**Caenorhabditis elegans CELE_Y47D3A.13, DUF4349 domain-containing protein [Q9U2C8]**

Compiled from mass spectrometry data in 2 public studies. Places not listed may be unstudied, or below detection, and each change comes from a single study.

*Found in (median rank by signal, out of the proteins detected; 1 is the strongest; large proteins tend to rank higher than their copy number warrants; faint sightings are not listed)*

• whole animal  rank 2300 of 4300 (1 study)

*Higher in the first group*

• day 15 vs day 1 of adulthood, wild type, in whole adult C. elegans worms: 3.4x (n=4)

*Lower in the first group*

• daf-2(e1370) vs wild type, both at day 15 of adulthood, in whole adult C. elegans worms: 3.3x (n=4)